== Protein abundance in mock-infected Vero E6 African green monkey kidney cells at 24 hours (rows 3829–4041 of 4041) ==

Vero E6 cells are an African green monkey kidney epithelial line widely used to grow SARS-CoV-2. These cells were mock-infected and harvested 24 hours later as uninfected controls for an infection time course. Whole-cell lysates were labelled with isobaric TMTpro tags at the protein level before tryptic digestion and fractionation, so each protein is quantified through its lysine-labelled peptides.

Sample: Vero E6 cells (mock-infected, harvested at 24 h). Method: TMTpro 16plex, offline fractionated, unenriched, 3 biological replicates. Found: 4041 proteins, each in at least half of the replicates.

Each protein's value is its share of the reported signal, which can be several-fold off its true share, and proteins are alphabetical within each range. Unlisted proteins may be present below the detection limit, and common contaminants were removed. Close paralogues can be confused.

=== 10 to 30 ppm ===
• A0A0D9QUN0 CARD domain-containing protein
• A0A0D9QY97 DNA primase
• A0A0D9R2G2 Prefoldin subunit 3
• A0A0D9R5K9 Membrane magnesium transporter
• A0A0D9R735 Ig-like domain-containing protein
• A0A0D9RNI2 Ig-like domain-containing protein
• A0A0D9RPX3 IBB domain-containing protein
• A0A0D9RWH4 Mitotic spindle organizing protein 2B
• A0A0D9SCT7 ATP synthase subunit
• A0A0D9SDX5 WD repeat-containing protein 89
• AGFG1 ArfGAP with FG repeats 1 [A0A0D9R470]
• AGFG2 ArfGAP with FG repeats 2 [A0A0D9RZ95]
• AKAP17A A-kinase anchoring protein 17A [A0A0D9RZP4]
• ALDH6A1 Aldehyde dehydrogenase 6 family member A1 [A0A0D9RJI2]
• APTX Aprataxin [A0A0D9RBY7]
• ARHGAP31 Rho GTPase activating protein 31 [A0A0D9R3V7]
• ARHGAP39 Rho GTPase activating protein 39 [A0A0D9R798]
• ASCC2 Activating signal cointegrator 1 complex subunit 2 [A0A0D9RB61]
• ATP6AP1 ATPase H+ transporting accessory protein 1 [A0A0D9RYR3]
• AURKA Aurora kinase A [A0A0D9RS62]
• BCLAF3 BCLAF1 and THRAP3 family member 3 [A0A0D9RQ14]
• C12orf75 Chromosome 12 open reading frame 75 [A0A0D9S2I4]
• CANT1 Calcium activated nucleotidase 1 [A0A0D9S489]
• CAP2 Adenylyl cyclase-associated protein [A0A0D9R5I4]
• CAPN7 Calpain 7 [A0A0D9RCS0]
• CASP7 Caspase 7 [A0A0D9QYH9]
• CCDC134 Coiled-coil domain containing 134 [A0A0D9R0B2]
• CCDC61 Coiled-coil domain containing 61 [A0A0D9S265]
• CD2BP2 CD2 cytoplasmic tail binding protein 2 [A0A0D9R190]
• CDC16 Cell division cycle 16 [A0A0D9RXT5]
• CDC25C Cell division cycle 25C [A0A0D9RL27]
• CDC45 Cell division cycle 45 [A0A0D9RH33]
• CDC73 Cell division cycle 73 [A0A0D9RLU4]
• CDK4 Cyclin dependent kinase 4 [A0A0D9QX74]
• CEP164 Centrosomal protein 164 [A0A0D9S3C3]
• CEPT1 Choline/ethanolamine phosphotransferase 1 [A0A0D9S6G7]
• CERS2 Ceramide synthase 2 [A0A0D9RZK9]
• CFAP36 Cilia and flagella associated protein 36 [A0A0D9RNX1]
• CFAP410 Cilia and flagella associated protein 410 [A0A0D9R628]
• CFLAR CASP8 and FADD like apoptosis regulator [A0A0D9REI1]
• COA1 Cytochrome c oxidase assembly factor 1 homolog [A0A0D9RSD3]
• COMMD1 Copper metabolism domain containing 1 [A0A0D9RQ81]
• COMMD2 COMM domain containing 2 [A0A0D9RGH2]
• COX20 Cytochrome c oxidase assembly factor COX20 [A0A0D9RA41]
• CPNE3 Copine 3 [A0A0D9RKP8]
• CRYAB Crystallin alpha B [A0A0D9S2T4]
• CSNK2A2 Casein kinase 2 alpha 2 [A0A0D9QXL1]
• CSTF2T Cleavage stimulation factor subunit 2 tau variant [A0A0D9SAU0]
• CTDSPL2 CTD small phosphatase like 2 [A0A0D9RB48]
• CTNNBIP1 Catenin beta interacting protein 1 [A0A0D9S8P5]
• CWF19L2 CWF19 like cell cycle control factor 2 [A0A0D9S2B9]
• DAB2 DAB adaptor protein 2 [A0A0D9RWJ1]
• DCBLD2 Discoidin, CUB and LCCL domain containing 2 [A0A0D9R123]
• DCK Deoxycytidine kinase [A0A0D9QXT7]
• DDX11 DEAD/H-box helicase 11 [A0A0D9RAP8]
• DDX49 DEAD-box helicase 49 [A0A0D9QYW3]
• DRG1 Developmentally regulated GTP binding protein 1 [A0A0D9R8P6]
• DTL Denticleless E3 ubiquitin protein ligase homolog [A0A0D9RS86]
• DYNC2LI1 Dynein cytoplasmic 2 light intermediate chain 1 [A0A0D9RKF3]
• EIF4E Eukaryotic translation initiation factor 4E [A0A0D9QVU1]
• EIF4ENIF1 Eukaryotic translation initiation factor 4E nuclear import factor 1 [A0A0D9R8L2]
• ELMSAN1 ELM2 and Myb/SANT domain containing 1 [A0A0D9RJS3]
• EPB41L5 Erythrocyte membrane protein band 4.1 like 5 [A0A0D9RVR2]
• ETV3 ETS variant 3 [A0A0D9S4C6]
• EXOC3 Exocyst complex component 3 [A0A0D9RXX3]
• FAM193B Family with sequence similarity 193 member B [A0A0D9R8P7]
• FAM219B Family with sequence similarity 219 member B [A0A0D9RPD7]
• FAM49B Family with sequence similarity 49 member B [A0A0D9RCJ9]
• FTCD Formimidoyltransferase cyclodeaminase [A0A0D9R4G2]
• GOLPH3L Golgi phosphoprotein 3 like [A0A0D9RZN4]
• GPN1 GPN-loop GTPase [A0A0D9RCQ6]
• GPSM1 G protein signaling modulator 1 [A0A0D9RTA0]
• GSTK1 Glutathione S-transferase kappa [A0A0D9R4N4]
• HECTD4 HECT domain E3 ubiquitin protein ligase 4 [A0A0D9S3V1]
• HOXB8 Homeobox B8 [A0A0D9S3T2]
• HS3ST3B1 Sulfotransferase [A0A0D9R9H6]
• HSD17B7 Hydroxysteroid 17-beta dehydrogenase 7 [A0A0D9S357]
• HTT Huntingtin [A0A0D9RTK1]
• IL18 Interleukin-18 [A0A0D9S2Y6]
• INO80B PAPA-1 domain-containing protein [A0A0D9RST8]
• INSR Tyrosine-protein kinase receptor [A0A0D9R902]
• ITGAX Integrin subunit alpha X [A0A0D9QZZ6]
• JMJD1C Jumonji domain containing 1C [A0A0D9R529]
• KANSL1 KAT8 regulatory NSL complex subunit 1 [A0A0D9QUV7]
• KIAA1549 KIAA1549 [A0A0D9R8H0]
• KIDINS220 Kinase D interacting substrate 220 [A0A0D9R417]
• LAS1L LAS1 like, ribosome biogenesis factor [A0A0D9RHQ4]
• LDHB L-lactate dehydrogenase [A0A0D9R6G5]
• LGALS8 Galectin [A0A0D9RBK5]
• LONP2 Lon protease homolog 2, peroxisomal [A0A0D9QZE6]
• MAP3K4 Mitogen-activated protein kinase kinase kinase 4 [A0A0D9RIN6]
• MIOS Meiosis regulator for oocyte development [A0A0D9RKW8]
• MKRN2 Makorin ring finger protein 2 [A0A0D9RBL2]
• MOB2 MOB kinase activator 2 [A0A0D9RC36]
• MRPL52 Mitochondrial ribosomal protein L52 [A0A0D9RUM6]
• MTG2 Mitochondrial ribosome associated GTPase 2 [A0A0D9RTB4]
• NCEH1 Neutral cholesterol ester hydrolase 1 [A0A0D9RK62]
• NCKIPSD NCK interacting protein with SH3 domain [A0A0D9RSA5]
• NDUFA12 NADH dehydrogenase [ubiquinone] 1 alpha subcomplex subunit 12 [A0A0D9QUI6]
• NDUFS8 NADH:ubiquinone oxidoreductase core subunit S8 [A0A0D9R8Z3]
• NEK9 NIMA related kinase 9 [A0A0D9RIA5]
• NFYA Nuclear transcription factor Y subunit alpha [A0A0D9RFL0]
• NISCH Nischarin [A0A0D9RLT4]
• NME1 Nucleoside diphosphate kinase [A0A0D9QZN2]
• NPAT Nuclear protein, coactivator of histone transcription [A0A0D9S2H3]
• NRBP1 Nuclear receptor binding protein 1 [A0A0D9RBX9]
• NUDT3 Nudix hydrolase 3 [A0A0D9RBP5]
• OLA1 Obg like ATPase 1 [A0A0D9RQA0]
• ORC4 Origin recognition complex subunit 4 [A0A0D9RUG2]
• OSBPL5 Oxysterol-binding protein [A0A0D9RB05]
• PABPC5 Poly(A) binding protein cytoplasmic 5 [A0A0D9SAN7]
• PACSIN2 Protein kinase C and casein kinase substrate in neurons 2 [A0A0D9QZZ5]
• PARP4 Poly [ADP-ribose] polymerase [A0A0D9RZI5]
• PAXIP1 PAX interacting protein 1 [A0A0D9R2H9]
• PDCL Phosducin like [A0A0D9RLS8]
• PDP2 Pyruvate dehyrogenase phosphatase catalytic subunit 2 [A0A0D9SAW7]
• PDSS1 Decaprenyl diphosphate synthase subunit 1 [A0A0D9RHV0]
• PHF20 PHD finger protein 20 [A0A0D9RCM2]
• PIGQ Phosphatidylinositol glycan anchor biosynthesis class Q [A0A0D9RJX9]
• PITPNB Phosphatidylinositol transfer protein beta [A0A0D9RC97]
• PKP4 Plakophilin 4 [A0A0D9RTP4]
• PLSCR1 Phospholipid scramblase [A0A0D9RG51]
• PNPLA7 Patatin like phospholipase domain containing 7 [A0A0D9RWA4]
• POLR2G RNA polymerase II subunit G [A0A0D9R314]
• PRKAB1 Protein kinase AMP-activated non-catalytic subunit beta 1 [A0A0D9S4F8]
• PYCR1 Pyrroline-5-carboxylate reductase [A0A0D9S4P7]
• QPCTL Glutaminyl-peptide cyclotransferase like [A0A0D9S1Z7]
• RBM4B RNA binding motif protein 4B [A0A0D9R7M7]
• RETREG3 Reticulophagy regulator family member 3 [A0A0D9S1P6]
• RPP25L Ribonuclease P/MRP subunit p25 like [A0A0D9S9L5]
• SATB2 DNA-binding protein SATB [A0A0D9RG44]
• SEM1 26S proteasome complex subunit SEM1 [A0A0D9RKP1]
• SENP8 SUMO peptidase family member, NEDD8 specific [A0A0D9SEE1]
• SF3A2 Splicing factor 3a subunit 2 [A0A0D9RH26]
• SFXN3 Sidoreflexin [A0A0D9QZR4]
• SH3KBP1 SH3 domain containing kinase binding protein 1 [A0A0D9RQ25]
• SHMT1 Serine hydroxymethyltransferase [A0A0D9R6R2]
• SHTN1 Shootin 1 [A0A0D9QXQ0]
• SIRT6 Sirtuin 6 [A0A0D9REE0]
• SLC16A1 Solute carrier family 16 member 1 [A0A0D9S6C6]
• SLC16A3 Solute carrier family 16 member 3 [A0A0D9S4V3]
• SNAPC5 Small nuclear RNA activating complex polypeptide 5 [A0A0D9RL80]
• SNRPN Small nuclear ribonucleoprotein-associated protein [A0A0D9R260]
• SNX17 Sorting nexin 17 [A0A0D9RBW2]
• SPAG5 Sperm associated antigen 5 [A0A0D9R4H3]
• SPIRE1 Spire type actin nucleation factor 1 [A0A0D9RY46]
• SPTY2D1 SPT2 chromatin protein domain containing 1 [A0A0D9QYE0]
• SREBF1 Sterol regulatory element binding transcription factor 1 [A0A0D9R7S9]
• SRSF10 Serine and arginine rich splicing factor 10 [A0A0D9S884]
• ST3GAL1 ST3 beta-galactoside alpha-2,3-sialyltransferase 1 [A0A0D9RBU0]
• STK11IP Serine/threonine kinase 11 interacting protein [A0A0D9R6B1]
• STK24 Serine/threonine kinase 24 [A0A0D9RY58]
• STX1B Syntaxin 1B [A0A0D9R0B9]
• STX3 Syntaxin 3 [A0A0D9R1A9]
• TBCK TBC1 domain containing kinase [A0A0D9QVF7]
• TEP1 Telomerase associated protein 1 [A0A0D9RVW3]
• TGOLN2 Trans-golgi network protein 2 [A0A0D9RU79]
• TKFC Triokinase and FMN cyclase [A0A0D9R252]
• TM9SF2 Transmembrane 9 superfamily member [A0A0D9RY42]
• TMEM63B Transmembrane protein 63B [A0A0D9RIH6]
• TNFAIP3 TNF alpha induced protein 3 [A0A0D9RWK4]
• TSC22D4 TSC22 domain family member 4 [A0A0D9RZ83]
• UAP1 UDP-N-acetylglucosamine pyrophosphorylase 1 [A0A0D9S363]
• UBE2Q1 Ubiquitin conjugating enzyme E2 Q1 [A0A0D9S5D7]
• UBL5 Ubiquitin like 5 [A0A0D9R5M0]
• UNK Unk zinc finger [A0A0D9QXU1]
• UQCC3 Ubiquinol-cytochrome c reductase complex assembly factor 3 [A0A0D9R2V3]
• URI1 URI1 prefoldin like chaperone [A0A0D9QXS4]
• USP11 Ubiquitin carboxyl-terminal hydrolase [A0A0D9RMH3]
• VPS72 Vacuolar protein sorting 72 homolog [A0A0D9S5U6]
• WBP2 WW domain binding protein 2 [A0A0D9QXW3]
• WDYHV1 WDYHV motif containing 1 [A0A0D9RDR3]
• WNK3 WNK lysine deficient protein kinase 3 [A0A0D9RIX4]
• YME1L1 YME1 like 1 ATPase [A0A0D9RHA7]
• ZBTB10 Zinc finger and BTB domain containing 10 [A0A0D9RLK3]
• ZBTB4 Zinc finger and BTB domain containing 4 [A0A0D9RH00]
• ZNF574 Zinc finger protein 574 [A0A0D9SE25]
• ZRSR2 Zinc finger CCCH-type, RNA binding motif and serine/arginine rich 2 [A0A0D9RQU3]
• ZZZ3 ZZ-type zinc finger-containing protein 3 [A0A0D9S6Y1]

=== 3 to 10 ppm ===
• ABCC2 ATP binding cassette subfamily C member 2 [A0A0D9R062]
• CDK5RAP2 CDK5 regulatory subunit associated protein 2 [A0A0D9RL53]
• CNPY2 Canopy FGF signaling regulator 2 [A0A0D9QYR0]
• CYHR1 Cysteine and histidine rich 1 [A0A0D9R7K0]
• DAB2IP DAB2 interacting protein [A0A0D9RLJ8]
• EPHX1 Epoxide hydrolase [A0A0D9RUR2]
• FAM20B FAM20B glycosaminoglycan xylosylkinase [A0A0D9RI31]
• FCHSD1 FCH and double SH3 domains 1 [A0A0D9RJ48]
• GNAI3 G protein subunit alpha i3 [A0A0D9S6I8]
• HEATR5B HEAT repeat containing 5B [A0A0D9RHW4]
• HMBS Hydroxymethylbilane synthase [A0A0D9S3R9]
• HTRA1 HtrA serine peptidase 1 [A0A0D9QX48]
• IFRD1 Interferon related developmental regulator 1 [A0A0D9RFE6]
• KDM5A Lysine demethylase 5A [A0A0D9RHZ2]
• KHNYN KH and NYN domain containing [A0A0D9RTI5]
• LZTFL1 Leucine zipper transcription factor like 1 [A0A0D9RUP7]
• MAST2 Microtubule associated serine/threonine kinase 2 [A0A0D9S7F1]
• MELK Non-specific serine/threonine protein kinase [A0A0D9REB2]
• NMNAT3 Nicotinamide-nucleotide adenylyltransferase [A0A0D9RFJ0]
• REXO2 RNA exonuclease 2 [A0A0D9S352]
• RHBDF2 Rhomboid 5 homolog 2 [A0A0D9QYE1]
• RPS6KA5 Ribosomal protein S6 kinase [A0A0D9RG74]
• RPS6KB2 Ribosomal protein S6 kinase [A0A0D9R8B9]
• SIRT2 NAD-dependent protein deacetylase [A0A0D9QVB7]
• SRPK1 Protein kinase domain-containing protein [A0A0D9RCC8]
• TES Testin LIM domain protein [A0A0D9REW2]
• TNK2 Tyrosine kinase non receptor 2 [A0A0D9R851]
• VRK1 VRK serine/threonine kinase 1 [A0A0D9RDN3]
• ZCRB1 Zinc finger CCHC-type and RNA binding motif containing 1 [A0A0D9R423]
• ZNF462 Zinc finger protein 462 [A0A0D9RG66]
• ZNF800 Zinc finger protein 800 [A0A0D9RCW5]

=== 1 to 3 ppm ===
• FZD6 Frizzled class receptor 6 [A0A0D9RHL0]
• NEIL1 Nei like DNA glycosylase 1 [A0A0D9RPH4]
• RIC1 RIC1 homolog, RAB6A GEF complex partner 1 [A0A0D9R961]